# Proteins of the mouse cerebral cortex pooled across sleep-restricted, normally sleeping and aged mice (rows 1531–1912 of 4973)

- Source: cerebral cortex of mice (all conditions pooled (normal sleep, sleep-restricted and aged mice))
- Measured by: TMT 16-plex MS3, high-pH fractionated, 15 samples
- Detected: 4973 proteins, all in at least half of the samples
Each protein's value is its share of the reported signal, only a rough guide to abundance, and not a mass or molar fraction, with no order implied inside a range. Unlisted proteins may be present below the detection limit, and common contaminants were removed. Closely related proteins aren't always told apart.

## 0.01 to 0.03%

| Gene | Protein |
| --- | --- |
| Abcb8 | Mitochondrial potassium channel ATP-binding subunit |
| Abcd3 | ATP-binding cassette sub-family D member 3 |
| Abcf1 | ATP-binding cassette sub-family F member 1 |
| Acaa1a/Acaa1b | 3-ketoacyl-CoA thiolase A, peroxisomal |
| Acap2 | Arf-GAP with coiled-coil, ANK repeat and PH domain-containing protein 2 |
| Acbd6 | Acyl-CoA-binding domain-containing protein 6 |
| Actb | Actin, cytoplasmic 1 |
| Actr1a | Alpha-centractin |
| Adsl | Adenylosuccinate lyase |
| Agfg1 | Arf-GAP domain and FG repeat-containing protein 1 |
| Ago2 | Protein argonaute-2 |
| Ahnak | AHNAK nucleoprotein |
| Aip | AH receptor-interacting protein |
| Akr1e2 | 1,5-anhydro-D-fructose reductase |
| Amer2 | APC membrane recruitment protein 2 |
| Anxa2 | Annexin A2 |
| Ap2s1 | AP-2 complex subunit sigma |
| Arhgap39 | Rho GTPase-activating protein 39 |
| Arhgef12 | Rho guanine nucleotide exchange factor 12 |
| Arih1 | E3 ubiquitin-protein ligase ARIH1 |
| Armc10 | Armadillo repeat-containing protein 10 |
| Armt1 | Damage-control phosphatase ARMT1 |
| Arpc5 | Actin-related protein 2/3 complex subunit 5 |
| Atg7 | Ubiquitin-like modifier-activating enzyme ATG7 |
| Atg9a | Autophagy-related protein 9A |
| Atox1 | Copper transport protein ATOX1 |
| Atp5f1d | ATP synthase F(1) complex subunit delta, mitochondrial |
| Atp5me | ATP synthase F(0) complex subunit e, mitochondrial |
| Atp5mk | ATP synthase F(0) complex subunit k, mitochondrial |
| Atp5pf | ATP synthase peripheral stalk subunit F6, mitochondrial |
| Atp6v1g2 | V-type proton ATPase subunit G 2 |
| Atxn2l | Ataxin-2-like protein |
| Bag6 | Large proline-rich protein BAG6 |
| Bcs1l | Mitochondrial chaperone BCS1 |
| Bltp1 | Bridge-like lipid transfer protein family member 1 |
| Braf | Serine/threonine-protein kinase B-raf |
| Brinp1 | BMP/retinoic acid-inducible neural-specific protein 1 |
| Brsk2 | Serine/threonine-protein kinase BRSK2 |
| Btbd17 | BTB/POZ domain-containing protein 17 |
| Cacng8 | Voltage-dependent calcium channel gamma-8 subunit |
| Cacybp | Calcyclin-binding protein |
| Cadm4 | Cell adhesion molecule 4 |
| Camsap1 | Calmodulin-regulated spectrin-associated protein 1 |
| Camsap3 | Calmodulin-regulated spectrin-associated protein 3 |
| Capn1 | Calpain-1 catalytic subunit |
| Capza1 | F-actin-capping protein subunit alpha-1 |
| Ccny | Cyclin-Y |
| Cd82 | CD82 antigen |
| Cdc42bpa | Serine/threonine-protein kinase MRCK alpha |
| Cdk14 | Cyclin-dependent kinase 14 |
| Cdkl5 | Cyclin-dependent kinase-like 5 |
| Chl1 | Neural cell adhesion molecule L1-like protein |
| Chmp4b | Charged multivesicular body protein 4b |
| Cldn11 | Claudin-11 |
| Clic4 | Chloride intracellular channel protein 4 |
| Clu | Clusterin |
| Cluh | Clustered mitochondria protein homolog |
| Cmpk2 | UMP-CMP kinase 2, mitochondrial |
| Comt | Catechol O-methyltransferase |
| Cpeb3 | Cytoplasmic polyadenylation element-binding protein 3 |
| Cpt1c | Palmitoyl thioesterase CPT1C |
| Creld1 | Protein disulfide isomerase Creld1 |
| Crocc | Rootletin |
| Cryzl1 | Quinone oxidoreductase-like protein 1 |
| Cspg5 | Chondroitin sulfate proteoglycan 5 |
| Cyb5r1 | NADH-cytochrome b5 reductase 1 |
| Dab2ip | Disabled homolog 2-interacting protein |
| Dbi | Acyl-CoA-binding protein |
| Dctn3 | Dynactin subunit 3 |
| Ddost | Dolichyl-diphosphooligosaccharide--protein glycosyltransferase 48 kDa subunit |
| Ddx42 | ATP-dependent RNA helicase DDX42 |
| Ddx46 | Probable ATP-dependent RNA helicase DDX46 |
| Ddx6 | Probable ATP-dependent RNA helicase DDX6 |
| Dgke | Diacylglycerol kinase epsilon |
| Dgkq | Diacylglycerol kinase theta |
| Dhrs4 | Dehydrogenase/reductase SDR family member 4 |
| Diras1 | GTP-binding protein Di-Ras1 |
| Dmxl1 | DmX-like protein 1 |
| Dnajb11 | DnaJ homolog subfamily B member 11 |
| Dnajb4 | DnaJ homolog subfamily B member 4 |
| Dnajc13 | DnaJ heat shock protein family (Hsp40) member C13 |
| Dock3 | Dedicator of cytokinesis protein 3 |
| Dock4 | Dedicator of cytokinesis protein 4 |
| Dtna | Dystrobrevin alpha |
| Dusp3 | Dual specificity protein phosphatase 3 |
| Dynll1 | Dynein light chain 1, cytoplasmic |
| Eci2 | Enoyl-CoA delta isomerase 2 |
| Ecpas | Proteasome adapter and scaffold protein ECM29 |
| Ehd1 | EH domain-containing protein 1 |
| Eif2b3 | Translation initiation factor eIF2B subunit gamma |
| Eif2b4 | Translation initiation factor eIF2B subunit delta |
| Eif3g | Eukaryotic translation initiation factor 3 subunit G |
| Eif3h | Eukaryotic translation initiation factor 3 subunit H |
| Eipr1 | EARP and GARP complex-interacting protein 1 |
| Emb | Embigin |
| Ephx1 | Epoxide hydrolase 1 |
| Epn1 | Epsin-1 |
| Epn2 | Epsin-2 |
| Erh | Enhancer of rudimentary homolog |
| Ermn | Ermin |
| Erp44 | Endoplasmic reticulum resident protein 44 |
| Esyt1 | Extended synaptotagmin-1 |
| Esyt2 | Extended synaptotagmin-2 |
| Exoc1 | Exocyst complex component 1 |
| Exoc3 | Exocyst complex component 3 |
| Exoc6b | Exocyst complex component 6B |
| F8a1 | 40-kDa huntingtin-associated protein |
| Fabp7 | Fatty acid-binding protein, brain |
| Fahd1 | Oxaloacetate tautomerase FAHD1, mitochondrial |
| Fgf12 | Fibroblast growth factor 12 |
| Flad1 | FAD synthase |
| Flii | Protein flightless-1 homolog |
| Fmr1 | Fragile X messenger ribonucleoprotein 1 |
| Fnbp1 | Formin-binding protein 1 |
| Folh1 | Glutamate carboxypeptidase 2 |
| Fsd1 | Fibronectin type III and SPRY domain-containing protein 1 |
| Fxr2 | RNA-binding protein FXR2 |
| Fxyd7 | FXYD domain-containing ion transport regulator 7 |
| Gabarapl2 | Gamma-aminobutyric acid receptor-associated protein-like 2 |
| Gbe1 | 1,4-alpha-glucan-branching enzyme |
| Gcdh | Glutaryl-CoA dehydrogenase, mitochondrial |
| Gdpd1 | Lysophospholipase D GDPD1 |
| Get3 | ATPase GET3 |
| Ggct | Gamma-glutamylcyclotransferase |
| Ggt7 | Glutathione hydrolase 7 |
| Glo1 | Lactoylglutathione lyase |
| Gmfb | Glia maturation factor beta |
| Gng7 | Guanine nucleotide-binding protein G(I)/G(S)/G(O) subunit gamma-7 |
| Golga3 | Golgin subfamily A member 3 |
| Gpcpd1 | Glycerophosphocholine phosphodiesterase GPCPD1 |
| Gprin3 | G protein-regulated inducer of neurite outgrowth 3 |
| Gps1 | COP9 signalosome complex subunit 1 |
| Grhpr | Glyoxylate reductase/hydroxypyruvate reductase |
| Grm7 | Metabotropic glutamate receptor 7 |
| Gstz1 | Maleylacetoacetate isomerase |
| Gtf2i | General transcription factor II-I |
| Guk1 | Guanylate kinase |
| H1-0 | Histone H1.0 |
| Hacd3 | Very-long-chain (3R)-3-hydroxyacyl-CoA dehydratase 3 |
| Hdac6 | Protein deacetylase HDAC6 |
| Hdhd2 | Haloacid dehalogenase-like hydrolase domain-containing protein 2 |
| Hectd1 | E3 ubiquitin-protein ligase HECTD1 |
| Hint1 | Adenosine 5'-monophosphoramidase HINT1 |
| Hint3 | Adenosine 5'-monophosphoramidase HINT3 |
| Hnrnpdl | Heterogeneous nuclear ribonucleoprotein D-like |
| Hnrnpul1 | Heterogeneous nuclear ribonucleoprotein U-like protein 1 |
| Hp1bp3 | Heterochromatin protein 1-binding protein 3 |
| Hsd17b11 | Estradiol 17-beta-dehydrogenase 11 |
| Hsdl1 | Inactive hydroxysteroid dehydrogenase-like protein 1 |
| Igsf9b | Protein turtle homolog B |
| Impdh2 | Inosine-5'-monophosphate dehydrogenase 2 |
| Inf2 | Inverted formin-2 |
| Itgb8 | Integrin beta-8 |
| Itm2b | Integral membrane protein 2B |
| Jam3 | Junctional adhesion molecule C |
| Kcna2 | Potassium voltage-gated channel subfamily A member 2 |
| Kcnd2 | A-type voltage-gated potassium channel KCND2 |
| Kifbp | KIF-binding protein |
| Ksr1 | Kinase suppressor of Ras 1 |
| Lancl1 | Glutathione S-transferase LANCL1 |
| Lcmt1 | Leucine carboxyl methyltransferase 1 |
| Lgalsl | Galectin-related protein |
| Lnpk | Endoplasmic reticulum junction formation protein lunapark |
| Lrrc8a | Volume-regulated anion channel subunit LRRC8A |
| Ly6h | Lymphocyte antigen 6H |
| Lztfl1 | Leucine zipper transcription factor-like protein 1 |
| Magohb/Magoh | Protein mago nashi homolog 2 |
| Mark3 | MAP/microtubule affinity-regulating kinase 3 |
| Mast3 | Microtubule-associated serine/threonine-protein kinase 3 |
| Mecr | Enoyl-[acyl-carrier-protein] reductase, mitochondrial |
| Metap2 | Methionine aminopeptidase 2 |
| Mff | Mitochondrial fission factor |
| Mmut | Methylmalonyl-CoA mutase, mitochondrial |
| Mpc2 | Mitochondrial pyruvate carrier 2 |
| Mpp1 | 55 kDa erythrocyte membrane protein |
| Mrps27 | Small ribosomal subunit protein mS27 |
| Msra | Mitochondrial peptide methionine sulfoxide reductase |
| Mtx1 | Metaxin-1 |
| Mug1 | Murinoglobulin-1 |
| Myo1b | Unconventional myosin-Ib |
| Naa50 | N-alpha-acetyltransferase 50 |
| Naca | Nascent polypeptide-associated complex subunit alpha, muscle-specific form |
| Nae1 | NEDD8-activating enzyme E1 regulatory subunit |
| Ndufa6 | NADH dehydrogenase [ubiquinone] 1 alpha subcomplex subunit 6 |
| Ndufb4 | NADH dehydrogenase [ubiquinone] 1 beta subcomplex subunit 4 |
| Ndufc2 | NADH dehydrogenase [ubiquinone] 1 subunit C2 |
| Ndufs4 | NADH dehydrogenase [ubiquinone] iron-sulfur protein 4, mitochondrial |
| Ndufs5 | NADH dehydrogenase [ubiquinone] iron-sulfur protein 5 |
| Ndufs8 | NADH dehydrogenase [ubiquinone] iron-sulfur protein 8, mitochondrial |
| Necab2 | N-terminal EF-hand calcium-binding protein 2 |
| Nfs1 | Cysteine desulfurase |
| Nipsnap1 | Protein NipSnap homolog 1 |
| Nit2 | Omega-amidase NIT2 |
| Nlgn2 | Neuroligin-2 |
| Nme2 | Nucleoside diphosphate kinase B |
| Nmt2 | Glycylpeptide N-tetradecanoyltransferase 2 |
| Nolc1 | Nucleolar and coiled-body phosphoprotein 1 |
| Nop56 | Nucleolar protein 56 |
| Nova2 | RNA-binding protein Nova-2 |
| Nploc4 | Nuclear protein localization protein 4 homolog |
| Nptx1 | Neuronal pentraxin-1 |
| Nrbp2 | Nuclear receptor-binding protein 2 |
| Nrdc | Nardilysin |
| Nrxn2 | Neurexin-2 |
| Nucb1 | Nucleobindin-1 |
| Nup93 | Nuclear pore complex protein Nup93 |
| Nutf2 | Nuclear transport factor 2 |
| Nwd2 | NACHT and WD repeat domain-containing protein 2 |
| Ociad1 | OCIA domain-containing protein 1 |
| Ogfr | Opioid growth factor receptor |
| Ogfrl1 | Opioid growth factor receptor-like protein 1 |
| Pabpc4 | Polyadenylate-binding protein |
| Pak2 | Serine/threonine-protein kinase PAK 2 |
| Pam | Peptidyl-glycine alpha-amidating monooxygenase |
| Pcp4l1 | Purkinje cell protein 4-like protein 1 |
| Pcyox1 | Prenylcysteine oxidase 1 |
| Pcyox1l | Prenylcysteine oxidase 1-like |
| Pdk3 | [Pyruvate dehydrogenase (acetyl-transferring)] kinase isozyme 3, mitochondrial |
| Pdpk1 | 3-phosphoinositide-dependent protein kinase 1 |
| Pdxdc1 | Pyridoxal-dependent decarboxylase domain-containing protein 1 |
| Pgls | 6-phosphogluconolactonase |
| Phpt1 | 14 kDa phosphohistidine phosphatase |
| Pip4k2a | Phosphatidylinositol 5-phosphate 4-kinase type-2 alpha |
| Pitpnb | Phosphatidylinositol transfer protein beta isoform |
| Plcb4 | Phosphoinositide phospholipase C |
| Plcg1 | 1-phosphatidylinositol 4,5-bisphosphate phosphodiesterase gamma-1 |
| Plch2 | 1-phosphatidylinositol 4,5-bisphosphate phosphodiesterase eta-2 |
| Plcl2 | Inactive phospholipase C-like protein 2 |
| Plpbp | Pyridoxal phosphate homeostasis protein |
| Plppr4 | Phospholipid phosphatase-related protein type 4 |
| Plxna2 | Plexin-A2 |
| Plxnb2 | Plexin-B2 |
| Pmm1 | Phosphomannomutase 1 |
| Pmpca | Mitochondrial-processing peptidase subunit alpha |
| Pnp | Purine nucleoside phosphorylase |
| Ppm1g | Protein phosphatase 1G |
| Ppp6r2 | Serine/threonine-protein phosphatase 6 regulatory subunit 2 |
| Prkcsh | Glucosidase 2 subunit beta |
| Prpsap2 | Phosphoribosyl pyrophosphate synthase-associated protein 2 |
| Prrc2a | Protein PRRC2A |
| Prune1 | Exopolyphosphatase PRUNE1 |
| Psd | PH and SEC7 domain-containing protein 1 |
| Psmd14 | 26S proteasome non-ATPase regulatory subunit 14 |
| Psmd5 | 26S proteasome non-ATPase regulatory subunit 5 |
| Psmd7 | 26S proteasome non-ATPase regulatory subunit 7 |
| Psmd8 | 26S proteasome non-ATPase regulatory subunit 8 |
| Pspc1 | Paraspeckle component 1 |
| Ptcd3 | Small ribosomal subunit protein mS39 |
| Ptgr2 | Prostaglandin reductase 2 |
| Ptgr3 | Prostaglandin reductase-3 |
| Ptpn5 | Tyrosine-protein phosphatase non-receptor type 5 |
| Rab11fip5 | Rab11 family-interacting protein 5 |
| Rab12 | Ras-related protein Rab-12 |
| Rab21 | Ras-related protein Rab-21 |
| Rab27b | Ras-related protein Rab-27B |
| Rab4b | Ras-related protein Rab-4B |
| Rab5a | Ras-related protein Rab-5A |
| Rab8a | Ras-related protein Rab-8A |
| Ralgapb | Ral GTPase-activating protein subunit beta |
| Ramac | RNA guanine-N7 methyltransferase activating subunit |
| Rasa3 | Ras GTPase-activating protein 3 |
| Rbbp4 | Histone-binding protein RBBP4 |
| Rbbp9 | Serine hydrolase RBBP9 |
| Reps1 | RalBP1-associated Eps domain-containing protein 1 |
| Rftn2 | Raftlin-2 |
| Rgs7bp | Regulator of G-protein signaling 7-binding protein |
| Rida | 2-iminobutanoate/2-iminopropanoate deaminase |
| Rnf214 | RING finger protein 214 |
| RO60 | RNA-binding protein Ro60 |
| Robo2 | Roundabout homolog 2 |
| Rpl11 | Large ribosomal subunit protein uL5 |
| Rpl15 | Large ribosomal subunit protein eL15 |
| Rpl17 | Large ribosomal subunit protein uL22 |
| Rpl23 | Large ribosomal subunit protein uL14 |
| Rpl23a | Large ribosomal subunit protein uL23 |
| Rpl27a | Large ribosomal subunit protein uL15 |
| Rpl30 | Large ribosomal subunit protein eL30 |
| Rpl4 | Large ribosomal subunit protein uL4 |
| Rpl5 | Large ribosomal subunit protein uL18 |
| Rpl7a | Large ribosomal subunit protein eL8 |
| Rps12 | Small ribosomal subunit protein eS12 |
| Rps13 | Small ribosomal subunit protein uS15 |
| Rps14 | Small ribosomal subunit protein uS11 |
| Rps16 | Small ribosomal subunit protein uS9 |
| Rps4x | Small ribosomal subunit protein eS4 |
| Rps7 | Small ribosomal subunit protein eS7 |
| Rptor | Regulatory-associated protein of mTOR |
| Rras2 | Ras-related protein R-Ras2 |
| Safb | Scaffold attachment factor B1 |
| Sars2 | Serine--tRNA ligase, mitochondrial |
| Scamp3 | Secretory carrier-associated membrane protein 3 |
| Scfd1 | Sec1 family domain-containing protein 1 |
| Scyl2 | SCY1-like protein 2 |
| Sec23ip | SEC23-interacting protein |
| Set | Protein SET |
| Setd7 | Histone-lysine N-methyltransferase SETD7 |
| Sf3a3 | Splicing factor 3A subunit 3 |
| Sgta | Small glutamine-rich tetratricopeptide repeat-containing protein alpha |
| Sh3gl1 | Endophilin-A2 |
| Slc17a6 | Vesicular glutamate transporter 2 |
| Slc25a10 | Mitochondrial dicarboxylate carrier |
| Slc25a25 | Mitochondrial adenyl nucleotide antiporter SLC25A25 |
| Slc27a1 | Long-chain fatty acid transport protein 1 |
| Slc30a3 | Probable proton-coupled zinc antiporter SLC30A3 |
| Slc39a10 | Zinc transporter ZIP10 |
| Slc44a1 | Choline transporter-like protein 1 |
| Slmap | Sarcolemmal membrane-associated protein |
| Smap1 | Stromal membrane-associated protein 1 |
| Smarcc2 | SWI/SNF complex subunit SMARCC2 |
| Smc1a | Structural maintenance of chromosomes protein 1A |
| Smcr8 | Guanine nucleotide exchange protein SMCR8 |
| Smpd3 | Sphingomyelin phosphodiesterase 3 |
| Snrnp70 | U1 small nuclear ribonucleoprotein 70 kDa |
| Snrpa | U1 small nuclear ribonucleoprotein A |
| Snx1 | Sorting nexin-1 |
| Snx27 | Sorting nexin-27 |
| Sorcs2 | VPS10 domain-containing receptor SorCS2 |
| Sorl1 | Sortilin-related receptor |
| Sort1 | Sortilin |
| Spart | Spartin |
| Srp54 | Signal recognition particle subunit SRP54 |
| Srpk2 | SRSF protein kinase 2 |
| Stam | Signal transducing adapter molecule 1 |
| Stk39 | STE20/SPS1-related proline-alanine-rich protein kinase |
| Strip1 | Striatin-interacting protein 1 |
| Strn4 | Striatin-4 |
| Stx16 | Syntaxin-16 |
| Supt5h | Transcription elongation factor SPT5 |
| Supv3l1 | ATP-dependent RNA helicase SUPV3L1, mitochondrial |
| Tacc1 | Transforming acidic coiled-coil-containing protein 1 |
| Tagln | Transgelin |
| Tanc2 | Protein TANC2 |
| Taok2 | Serine/threonine-protein kinase TAO2 |
| Tbcd | Tubulin-specific chaperone D |
| Tceal5/Tceal3 | Transcription elongation factor A protein-like 5 |
| Tcerg1 | Transcription elongation regulator 1 |
| Tcof1 | Treacle protein |
| Tecr | Very-long-chain enoyl-CoA reductase |
| Them6 | Protein THEM6 |
| Thrap3 | Thyroid hormone receptor-associated protein 3 |
| Thsd7a | Thrombospondin type-1 domain-containing protein 7A |
| Tial1 | Nucleolysin TIAR |
| Tiam1 | Rho guanine nucleotide exchange factor TIAM1 |
| Timm50 | Mitochondrial import inner membrane translocase subunit TIM50 |
| Timm9 | Mitochondrial import inner membrane translocase subunit Tim9 |
| Tmem30a | Cell cycle control protein 50A |
| Tmod1 | Tropomodulin-1 |
| Tmx3 | Protein disulfide-isomerase TMX3 |
| Tnik | Traf2 and NCK-interacting protein kinase |
| Tnpo1 | Transportin-1 |
| Tollip | Toll-interacting protein |
| Tpm1 | Tropomyosin alpha-1 chain |
| Tppp3 | Tubulin polymerization-promoting protein family member 3 |
| Traf3 | TNF receptor-associated factor 3 |
| Trappc10 | Trafficking protein particle complex subunit 10 |
| Trnt1 | CCA tRNA nucleotidyltransferase 1, mitochondrial |
| Trpv2 | Transient receptor potential cation channel subfamily V member 2 |
| Tsg101 | Tumor susceptibility gene 101 protein |
| Tsn | Translin |
| Tst | Thiosulfate sulfurtransferase |
| Ttll12 | Tubulin--tyrosine ligase-like protein 12 |
| Tubb2b | Tubulin beta-2B chain |
| Ube2d3/Ube2d2 | Ubiquitin-conjugating enzyme E2 D3 |
| Ube2k | Ubiquitin-conjugating enzyme E2 K |
| Ube4b | Ubiquitin conjugation factor E4 B |
| Ubqln1 | Ubiquilin-1 |
| Uchl3/Uchl4 | Ubiquitin carboxyl-terminal hydrolase isozyme L3 |
| Uqcr10 | Cytochrome b-c1 complex subunit 9 |
| Usp24 | Ubiquitin carboxyl-terminal hydrolase 24 |
| Usp4 | Ubiquitin carboxyl-terminal hydrolase 4 |
| Usp47 | Ubiquitin carboxyl-terminal hydrolase 47 |
| Vcam1 | Vascular cell adhesion protein 1 |
| Vps18 | Vacuolar protein sorting-associated protein 18 homolog |
| Vps45 | Vacuolar protein sorting-associated protein 45 |
| Vps53 | Vacuolar protein sorting-associated protein 53 homolog |
| Wasf3 | Actin-binding protein WASF3 |
| Wasl | Actin nucleation-promoting factor WASL |
| Wbp2 | WW domain-binding protein 2 |
| Wdr13 | WD repeat-containing protein 13 |
| Wdr44 | WD repeat-containing protein 44 |
| Wdr48 | WD repeat-containing protein 48 |
| Zwint | Outer kinetochore KNL1 complex subunit ZWINT |